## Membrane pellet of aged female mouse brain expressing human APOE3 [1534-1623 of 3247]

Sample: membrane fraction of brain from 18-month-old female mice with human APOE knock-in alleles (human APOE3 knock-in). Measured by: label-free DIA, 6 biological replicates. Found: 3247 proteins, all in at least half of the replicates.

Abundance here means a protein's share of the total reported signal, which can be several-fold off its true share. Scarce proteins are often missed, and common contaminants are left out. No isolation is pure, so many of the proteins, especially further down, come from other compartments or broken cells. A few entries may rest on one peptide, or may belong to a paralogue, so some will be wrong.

Pde1b [Q01065]: 75 ppm, known location: cytoplasm and cytosol; Cpt1c [Q8BGD5]: 75 ppm, known location: synapse and cell projection; Rpl26 [P61255]: 75 ppm, known location: cytoplasm; Arhgap32 [Q811P8]: 75 ppm, known location: postsynaptic density and cell projection; Serpinb1a [Q9D154]: 75 ppm, known location: secreted and cytoplasm; Psma4 [Q9R1P0]: 75 ppm, known location: cytoplasm and nucleus; Timm29 [Q8BGX2]: 75 ppm, known location: mitochondrion; Ddx17 [Q501J6]: 75 ppm, known location: nucleus and nucleolus; Nhp2 [Q9CRB2]: 75 ppm, known location: nucleus and nucleolus; Dhrs1 [Q99L04]: 75 ppm, known location: endoplasmic reticulum; Abca7 [Q91V24]: 75 ppm, known location: cell membrane and Golgi; Rdh14 [Q9ERI6]: 75 ppm; Clip2 [Q9Z0H8]: 74 ppm, known location: cytoplasm and cytoskeleton; Hdac11 [Q91WA3]: 74 ppm, known location: nucleus; Atp2a3 [Q64518]: 74 ppm, known location: endoplasmic reticulum and sarcoplasmic reticulum membrane; Ssr1 [Q9CY50]: 74 ppm, known location: endoplasmic reticulum; Prpf19 [Q99KP6]: 74 ppm, known location: nucleus and nucleoplasm; Ugp2 [Q91ZJ5]: 74 ppm, known location: cytoplasm; Emb [P21995]: 74 ppm, known location: cell membrane and synapse; Shisa7 [Q8C3Q5]: 74 ppm, known location: postsynaptic density membrane; Mtdh [Q80WJ7]: 74 ppm, known location: endoplasmic reticulum and nucleus; Golt1b [Q9CR60]: 74 ppm, known location: Golgi; Fabp5 [Q05816]: 74 ppm, known location: cytoplasm and nucleus; Pi4k2a [Q2TBE6]: 74 ppm, known location: Golgi and membrane raft; Nop58 [Q6DFW4]: 74 ppm, known location: nucleus and nucleolus; Trap1 [Q9CQN1]: 73 ppm, known location: mitochondrion; Abcb1a [P21447]: 73 ppm, known location: cell membrane and apical cell membrane; Adck1 [Q9D0L4]: 73 ppm, known location: mitochondrion; Vkorc1l1 [Q6TEK5]: 73 ppm, known location: endoplasmic reticulum; Clvs1 [Q9D4C9]: 73 ppm, known location: Golgi and early endosome membrane.
Exoc4 [O35382]: 73 ppm, known location: midbody and midbody ring; Exoc3 [Q6KAR6]: 73 ppm, known location: cytoplasm and perinuclear region; Hycc2 [Q8C729]: 73 ppm, known location: cytoplasm and cytosol; Pdxp [P60487]: 73 ppm, known location: cytoplasm and cytosol; Rps20 [P60867]: 73 ppm, known location: cytoplasm; Dstn [Q9R0P5]: 73 ppm; Fn3k [Q9ER35]: 73 ppm; Plcl1 [Q3USB7]: 73 ppm, known location: cytoplasm; Kcna5 [Q61762]: 73 ppm, known location: cell membrane; Eif4g2 [Q62448]: 73 ppm; Map7d1 [A2AJI0]: 73 ppm, known location: cytoplasm and cytoskeleton; Exoc5 [Q3TPX4]: 73 ppm, known location: cytoplasm and midbody; Stxbp3 [Q60770]: 72 ppm, known location: cytoplasm and cytosol; Akr1a1 [Q9JII6]: 72 ppm, known location: cytoplasm and cytosol; Smpd3 [Q9JJY3]: 72 ppm, known location: Golgi and cell membrane; Rpl21 [O09167]: 72 ppm, known location: cytoplasm and cytosol; Fam177a1 [Q8BR63]: 72 ppm; Scn1a [A2APX8]: 72 ppm, known location: cell membrane; Cacng2 [O88602]: 72 ppm, known location: membrane and synapse; Ndrg4 [Q8BTG7]: 72 ppm, known location: cytoplasm and cytosol; Dhrs7b [Q99J47]: 72 ppm, known location: endoplasmic reticulum; Tpbg [Q9Z0L0]: 72 ppm, known location: cell membrane; Fam98b [Q80VD1]: 72 ppm, known location: nucleus and cytoplasm; Sort1 [Q6PHU5]: 72 ppm, known location: Golgi and endosome membrane; Sf3b3 [Q921M3]: 72 ppm, known location: nucleus; Arhgap26 [Q6ZQ82]: 72 ppm, known location: cell junction and focal adhesion; Ptpmt1 [Q66GT5]: 72 ppm, known location: mitochondrion; Gss [P51855]: 72 ppm; Psmd5 [Q8BJY1]: 72 ppm; Esd [Q9R0P3]: 72 ppm, known location: cytoplasm and cytoplasmic vesicle.
Dpm1 [O70152]: 71 ppm, known location: endoplasmic reticulum; Mprip [P97434]: 71 ppm, known location: cytoplasm and cytoskeleton; Rps17 [P63276]: 71 ppm, known location: cytoplasm and nucleus; Arfgap1 [Q9EPJ9]: 71 ppm, known location: cytoplasm and Golgi; Armc6 [Q8BNU0]: 71 ppm; Nlgn4l [B0F2B4]: 71 ppm, known location: cell membrane and postsynaptic cell membrane; Hcn1 [O88704]: 71 ppm, known location: cell membrane; Skt [A2AQ25]: 71 ppm, known location: cytoplasm and cytoskeleton; Mpp3 [O88910]: 71 ppm, known location: apical cell membrane and cell membrane; Tpt1 [P63028]: 71 ppm, known location: cytoplasm; Mtmr1 [Q9Z2C4]: 71 ppm, known location: cell membrane and cytoplasm; Scarb2 [O35114]: 71 ppm, known location: lysosome; Arhgef7 [Q9ES28]: 71 ppm, known location: cell junction and focal adhesion; Capn5 [O08688]: 70 ppm; Gstz1 [Q9WVL0]: 70 ppm, known location: cytoplasm; Strn [O55106]: 70 ppm, known location: cytoplasm and membrane; Sacs [Q9JLC8]: 70 ppm, known location: cytoplasm; Ppm1h [Q3UYC0]: 70 ppm, known location: nucleus and cytoplasm; Nova1 [Q9JKN6]: 70 ppm, known location: nucleus; Nars1 [Q8BP47]: 70 ppm, known location: cytoplasm; Ykt6 [Q9CQW1]: 70 ppm, known location: cytoplasm and cytosol; Inpp5a [Q7TNC9]: 70 ppm, known location: cell membrane and cell projection; Mark2 [Q05512]: 70 ppm, known location: cell membrane and lateral cell membrane; Rps19 [Q9CZX8]: 70 ppm, known location: cytoplasm and nucleus; Dtna [Q9D2N4]: 70 ppm, known location: cytoplasm and synapse; mt-Nd2 [P03893]: 70 ppm, known location: mitochondrion; Ogt [Q8CGY8]: 70 ppm, known location: cytoplasm and nucleus; Dnaja3 [Q99M87]: 70 ppm, known location: mitochondrion and cytoplasm; Sar1a [P36536]: 70 ppm, known location: endoplasmic reticulum and Golgi; Plpbp [Q9Z2Y8]: 70 ppm.